TBL1X – F-box-like/WD repeat-containing protein TBL1X, Homo sapiens [O60907]

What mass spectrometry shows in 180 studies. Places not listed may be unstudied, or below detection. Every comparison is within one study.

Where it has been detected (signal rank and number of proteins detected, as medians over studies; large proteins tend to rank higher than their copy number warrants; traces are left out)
ileal surface epithelium [rank 380 of 1100 (1 study)]
head and neck squamous cell carcinoma tumor [rank 1600 of 9200 (1 study)]
fibroblasts (Homo sapiens with Human betaherpesvirus 5) [rank 1600 of 6900 (1 study)]
mobilized peripheral blood CD34+ cells [rank 2000 of 8300 (1 study)]
lymphoma cell lines [rank 2100 of 9100 (1 study)]
LM3 cells [rank 1700 of 5300 (1 study)]
Caco-2 cells [rank 2000 of 7100 (2 studies, 460 to 3400)]
BT-474 cells [rank 2100 of 8000 (2 studies, 1900 to 2400)]
HFFF2 cells (Homo sapiens with Human betaherpesvirus 5) [rank 2100 of 6800 (1 study)]
BE(2)-C cells [rank 2200 of 7400 (1 study)]
OCI cells [rank 1300 of 2600 (1 study)]
leukemic stem/progenitor cells [rank 2300 of 7800 (1 study)]
trophectoderm-like cells [rank 2400 of 8600 (1 study)]
PSN1 cells [rank 2500 of 8900 (1 study)]
HFFF2 cells [rank 2200 of 6700 (1 study)]
medulloblastoma [rank 2300 of 7200 (1 study)]
MFM223 and MDA-MB-231 cells [rank 2300 of 6900 (1 study)]
T cells [rank 1900 of 4200 (2 studies, 1800 to 1900)]
A2780 cells [rank 2500 of 7300 (1 study)]
HFFF-TERT fibroblasts (Homo sapiens with Vaccinia virus) [rank 2400 of 6900 (2 studies, 2100 to 2700)]
HMC3 cells [rank 2600 of 8200 (1 study)]
iPSC-derived macrophages [rank 2900 of 9100 (1 study)]
HFFF-TERT fibroblasts [rank 2500 of 6900 (2 studies, 2300 to 2700)]
trophoblast stem cells [rank 2000 of 4400 (1 study)]
MCF7-TR cells [rank 1700 of 3100 (1 study)]
DLD-1 cells [rank 2900 of 8900 (3 studies, 2300 to 5400)]
MM.1S cells [rank 2700 of 7600 (2 studies, 780 to 4700)]
BT-549 cells [rank 2700 of 7500 (1 study)]
SH-SY5Y cells [rank 3100 of 9400 (5 studies, 1900 to 3500)]
induced pluripotent stem cells [rank 2900 of 7800 (4 studies, 2200 to 5500)]
fibroblasts [rank 2700 of 7000 (4 studies, 2300 to 3900)]
nasal mucosa [rank 2100 of 4000 (1 study)]
HaCaT cells [rank 2900 of 7700 (2 studies, 2800 to 3000)]
skin [rank 2000 of 3400 (1 study)]
K029A cells [rank 2900 of 6600 (1 study)]
Hs 578T cells [rank 2600 of 5500 (1 study)]
HT-29 cells [rank 3500 of 9400 (2 studies, 3200 to 3700)]
HEK293T cells [rank 3100 of 7600 (13 studies, middle half 2400 to 4000)]
MDA-MB-231 cells [rank 2800 of 6000 (6 studies, 1300 to 6500)]
stem cell-derived islets [rank 2500 of 4700 (1 study)]
D283 Med cells [rank 3600 of 9600 (1 study)]
A375 cells [rank 3100 of 7200 (4 studies, 1900 to 4500)]
MAST109 cells [rank 3500 of 8700 (1 study)]
cholangiocytes [rank 3200 of 7500 (1 study)]
pluripotent stem cells [rank 2800 of 5600 (1 study)]
blood neutrophils [rank 2700 of 5000 (1 study)]
HaCaT cells (Homo sapiens with Human alphaherpesvirus 1) [rank 2900 of 5800 (1 study)]
SEM cells [rank 3500 of 8100 (1 study)]
Mast97 cells [rank 3700 of 8700 (1 study)]
pancreatic neuroendocrine neoplasm [rank 3300 of 7000 (1 study)]
DKFZ-BT40 cells [rank 3000 of 5600 (1 study)]
LNCaP AI cells [rank 3300 of 6700 (1 study)]
Caco-2 cells (Homo sapiens with Severe acute respiratory syndrome coronavirus 2) [rank 3500 of 7400 (1 study)]
embryonic stem cells [rank 3900 of 9300 (2 studies, 2400 to 5400)]
fibroblasts (Homo sapiens with human cytomegalovirus) [rank 3300 of 6600 (1 study)]
KCNR cells [rank 3800 of 8700 (1 study)]
lung [rank 3600 of 7800 (2 studies, 1400 to 5800)]
SW480 cells [rank 3800 of 8500 (2 studies, 2000 to 5500)]
cerebral organoids [rank 3600 of 7800 (1 study)]
HFFF-TERT fibroblasts (Homo sapiens with human cytomegalovirus) [rank 3500 of 7300 (1 study)]
iPSC-derived retinal pigment epithelium [rank 3700 of 7600 (1 study)]
U2OS cells [rank 3700 of 7600 (5 studies, 2200 to 4500)]
NALM-6 cells [rank 3900 of 8100 (1 study)]
Huh7 cells [rank 4000 of 8200 (5 studies, 3200 to 5700)]
A549 cells [rank 3900 of 8000 (8 studies, middle half 3400 to 5000)]
HEK293 cells [rank 4000 of 8200 (7 studies, 1900 to 6800)]
HFFF-TERT fibroblasts (Homo sapiens with Human betaherpesvirus 5) [rank 3800 of 7000 (2 studies, 3000 to 4500)]
fibroblasts (Homo sapiens with Murine respirovirus) [rank 3900 of 7300 (1 study)]
MV4-11 cells [rank 4200 of 8400 (2 studies, 3200 to 5100)]
liver [rank 3700 of 6700 (2 studies, 3300 to 4200)]
naive T cells [rank 3300 of 5400 (1 study)]
THP-1 macrophages (Homo sapiens with Vaccinia virus) [rank 3900 of 7200 (1 study)]
Calu-3 cells [rank 4100 of 7400 (1 study)]
giant cell tumor of bone cells [rank 4000 of 7000 (1 study)]
THP-1 macrophages [rank 4100 of 7100 (1 study)]
KBM-7 cells [rank 4200 of 7500 (1 study)]
MCF7 cells [rank 4200 of 7500 (8 studies, middle half 3600 to 4800)]
GSC456 glioblastoma stem cells [rank 4100 of 7000 (1 study)]
memory T cells [rank 3600 of 5500 (1 study)]
DKFZ-BT66 cells [rank 3800 of 5700 (1 study)]
1321N1 cells [rank 5200 of 11000 (1 study)]
embryoid bodies [rank 4800 of 9000 (1 study)]
cancer cell lines [rank 4300 of 7300 (1 study)]
K562 cells [rank 4300 of 7300 (9 studies, middle half 2800 to 4500)]
iPSC-derived cardiomyocytes [rank 5300 of 11000 (1 study)]
colon cancer cells [rank 4000 of 6100 (1 study)]
Calu-3 cells (Homo sapiens with Severe acute respiratory syndrome coronavirus 2) [rank 4300 of 7400 (1 study)]
prostate cancer cells [rank 4700 of 8400 (2 studies, 2900 to 6400)]
induced hepatocytes [rank 3900 of 5900 (1 study)]
HAP1 cells [rank 4700 of 8000 (4 studies, 3900 to 5500)]
osteosarcoma cells [rank 4400 of 7100 (1 study)]
granulosa cells [rank 4000 of 5700 (1 study)]
LS180 cells [rank 5500 of 11000 (1 study)]
hESC-derived organoids [rank 4600 of 7200 (1 study)]
HepG2 cells [rank 4700 of 7700 (7 studies, 2300 to 5400)]
T-ALL cells [rank 4700 of 7500 (1 study)]
bone marrow mesenchymal stem cells [rank 4600 of 7100 (1 study)]
umbilical vein endothelial cells [rank 4500 of 6700 (1 study)]
PC-3 cells [rank 4800 of 7500 (3 studies, 4300 to 5000)]
renal proximal tubular epithelial cells (Homo sapiens with BK polyomavirus) [rank 4800 of 7500 (1 study)]
renal proximal tubular epithelial cells [rank 4800 of 7500 (1 study)]
BLM cells [rank 4900 of 7700 (1 study)]
HT-1080 cells [rank 5200 of 8500 (2 studies, 4900 to 5500)]
urothelial cells (Homo sapiens with BK polyomavirus) [rank 5000 of 7500 (1 study)]
urothelial cells [rank 5100 of 7500 (1 study)]
OV81.2 cells [rank 5000 of 7200 (1 study)]
kidney tubular epithelial cells [rank 5600 of 9200 (1 study)]
SW620 cells [rank 5200 of 7900 (1 study)]
HCT116 cells [rank 5600 of 9000 (3 studies, 4600 to 5900)]
foreskin fibroblasts [rank 5600 of 9000 (1 study)]
U-87 MG cells [rank 5100 of 7400 (1 study)]
A549 cells (Homo sapiens with Influenza A virus) [rank 5600 of 8800 (2 studies, 5300 to 5900)]
MDA-MB-468 cells [rank 6400 of 11000 (1 study)]
LNCaP cells [rank 5800 of 8800 (1 study)]
NCI-H660 cells [rank 6300 of 9500 (1 study)]
SK-MEL-28 cells [rank 7400 of 11000 (1 study)]

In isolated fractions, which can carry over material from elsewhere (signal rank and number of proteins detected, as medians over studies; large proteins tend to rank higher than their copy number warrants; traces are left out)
fibroblasts, nucleus (Homo sapiens with Murine respirovirus) [rank 2000 of 6600 (1 study)]

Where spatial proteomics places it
nucleus [U2OS cells, NCI-H1975 cells, NCI-H2009 cells, NCI-H727 cells, Flp-In 293 cells]

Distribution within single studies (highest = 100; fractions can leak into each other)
MCF7 cells 100, LCC2 cells 86, HCC1569 cells 78, HCC70 cells 53, down to HCC1954 cells 33
MCF7 cells 100, MDA-MB-157 cells 87, SUM149PT cells 83, CAL-51 cells 70, down to BT-20 cells 37
SUM185PE cells 100, MDA-MB-231 cells 80, HCC1599 cells 70, MDA-MB-453 cells 69, down to HCC1937 cells 36
embryoid bodies 100, foreskin fibroblasts 52, embryonic stem cells 45
RPMI-7951 cells 100, A375 cells 96, G-361 cells 56, SH-4 cells 55, down to SK-MEL-3 cells 35
Huh7 cells 100, HuH-6 cells 73, Hep3B cells 62, HLF cells 62, down to HepG2 cells 49
Huh7 cells 100, Huh-6 cells 73, Hep3B cells 63, HLE cells 62, down to PH5CM-LTb1 cells 39
NCI-H1437 cells culture medium 100, NCI-H1975 cells culture medium 91, NCI-H23 cells culture medium 40

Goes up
embryoid body differentiation vs undifferentiated stem cells, in embryoid bodies differentiated from human H9 embryonic stem cells vs human H9 embryonic stem cells: 1.4× (n=3)
embryoid body differentiation vs undifferentiated stem cells, in embryoid bodies differentiated from human HS980 embryonic stem cells vs human HS980 embryonic stem cells: 2.2× (n=3)
invasive carcinoma vs FOXJ1-negative epithelium, in laser-microdissected epithelial cells from human fallopian tube lesions and high-grade serous carcinoma: 2× (n=6)
gefitinib-resistant HCC827/GR vs parental HCC827, in human HCC827 lung adenocarcinoma cells: 1.6× (n=3)
doxycycline-induced SPG7 E409Q vs uninduced (DMSO), in human HEK cells with inducible His-tagged SPG7: 1.5× (n=5)
FAM134A/B/C, TEX264 and CCPG1 quintuple knockout vs wild type, in day-12 induced neurons derived from human H9 embryonic stem cells: 1.5× (n=3)
chronic BRAF-inhibitor resistant vs parental, both DMSO-treated, in human K029A melanoma cells: 1.3× (n=3)
lymphocyte-rich hepatocellular carcinoma vs adjacent normal tissue, in formalin-fixed paraffin-embedded liver tissue from patients with hepatocellular carcinoma: 1.6× (n=13)
PRLX-93936 (500 nM, 10 h) vs DMSO, in human PANC-1 pancreatic cancer cells: 2× (n=3)
MVA infection (12 h) vs mock-infected (12 h), in PMA-differentiated human THP-1 macrophages: 1.3× (n=2)
MVA infection with cytosine arabinoside (12 h) vs mock-infected (12 h), in PMA-differentiated human THP-1 macrophages: 1.3× (n=2)

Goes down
CR-1-31-B (10 nM, 36 h) vs DMSO, in human A375 melanoma cells: 1.5× (n=4)
CR-1-31-B (10 nM, 36 h) vs DMSO, in BRAF-inhibitor-resistant human A375R melanoma cells selected with PLX4032: 1.7× (n=4)
osteogenic induction for 14 days vs growth medium (day 0), mock control cells, in human ASC/TERT1 adipose-derived mesenchymal stem cells carrying an empty vector: 2.6× (n=3)
EBV infection (4 days) vs uninfected, in primary B cells isolated from human peripheral blood and cultured: 1.8× (n=3)
EBV infection (7 days) vs uninfected, in primary B cells isolated from human peripheral blood and cultured: 2.1× (n=3)
EBV infection (14 days) vs uninfected, in primary B cells isolated from human peripheral blood and cultured: 2.4× (n=3)
EBV infection (28 days) vs uninfected, in primary B cells isolated from human peripheral blood and cultured: 2.5× (n=3)
cortical organoids (IDMA medium) vs undifferentiated iPSCs, in 10-week cortical organoids differentiated from human induced pluripotent stem cells vs human induced pluripotent stem cells (UCLiOO017-A-1 line): quantified only in iPSC (n=3)
YRDC knockdown vs control knockdown, both in high threonine medium, in human GSC456 glioblastoma stem cells: 1.5× (n=4)
NCGC-6782 (1 µM, 24 h) vs DMSO, in human HT-1080 cells: 2.1× (n=4)
Zika virus infection vs mock, in empty-vector control cells, in human Huh7.5 hepatoma cells transduced with lentivirus: 2.6× (n=4)
Inflachromene (5 days) vs untreated, in proliferative early-passage human IMR90 lung fibroblasts: 1.6× (n=3)
day 1 vs day 0 of neuronal differentiation, in H9 human embryonic stem cells differentiating into induced neurons by NGN2 induction: 1.3× (n=2)
day 2 vs day 0 of neuronal differentiation, in H9 human embryonic stem cells differentiating into induced neurons by NGN2 induction: 1.8× (n=2)
day 4 vs day 0 of neuronal differentiation, in H9 human embryonic stem cells differentiating into induced neurons by NGN2 induction: 1.4× (n=2)
day 8 vs day 0 of neuronal differentiation, in H9 human embryonic stem cells differentiating into induced neurons by NGN2 induction: 1.5× (n=2)
day 10 of neuronal differentiation vs undifferentiated iPSCs, in human KOLF2.1J iPSCs differentiated into neurons in culture: 1.8× (n=5)
day 14 of neuronal differentiation vs undifferentiated iPSCs, in human KOLF2.1J iPSCs differentiated into neurons in culture: 1.8× (n=5)
day 21 of neuronal differentiation vs undifferentiated iPSCs, in human KOLF2.1J iPSCs differentiated into neurons in culture: 1.8× (n=5)
day 28 of neuronal differentiation vs undifferentiated iPSCs, in human KOLF2.1J iPSCs differentiated into neurons in culture: 1.8× (n=5)
tamoxifen-resistant (TAMR) vs parental, both serum-starved and unstimulated, in human MCF7 breast cancer cells: 1.9× (n=3)
CD44 siRNA knockdown vs control, in human MDA-MB-468 breast cancer cells: 1.5× (n=3)
differentiation for 10 days vs undifferentiated, wild type, in human SH-SY5Y neuroblastoma cells: 1.6× (n=3)
MZ1-resistant vs parental, in human SUM159 breast cancer cells: 1.9× (n=4)
temozolomide for 6 days vs untreated, in human U251 glioblastoma cells under continuous temozolomide treatment: 1.7× (n=5)
aging vs control, in human WI-38 fibroblast cells: 2.1×

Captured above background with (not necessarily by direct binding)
BirA*-GR pull-down vs BirA* alone, both with dexamethasone, in BioID streptavidin pull-downs of BirA*-GR from human Flp-In T-REx 293 cells vs streptavidin pull-downs of BirA* control from human Flp-In T-REx 293 cells: quantified only in GR Dex (n=2)
PSMA4-miniTurbo pull-down vs miniTurbo-only control pull-down, both untreated, in streptavidin pull-downs of biotinylated proteins from human HEK293 (Flp-In T-REx) cells expressing PSMA4-miniTurbo vs streptavidin pull-downs of biotinylated proteins from human HEK293 (Flp-In T-REx) cells expressing miniTurbo alone: 2.6× (n=4)
C/EBPα p42-BirA vs BirA alone, in neutravidin pull-downs of biotinylated proteins from human NB4 cells expressing BirA ligase: 3.4× (n=8)
SUMO2/3 pull-down vs IgG control pull-down, vehicle-treated, in RIME chromatin pull-downs from human VCaP cells: quantified only in SUMO DMSO vehicle (n=3)
AR pull-down vs normal rabbit serum control pull-down, both with DHT for 2 h, in RIME chromatin pull-downs from human VCaP cells: quantified only in AR DMSO DHT (n=3)

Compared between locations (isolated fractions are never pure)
microsomes vs cell lysate, in human HEK293T cells expressing cleavable epitope-tagged REEP5: 1.3× lower (n=3)

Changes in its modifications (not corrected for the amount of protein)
S45 phosphorylation (O60907): 4 days vs 0 min of differentiation, in human pluripotent stem cells differentiating into cerebral organoids: 1.6× higher (n=4)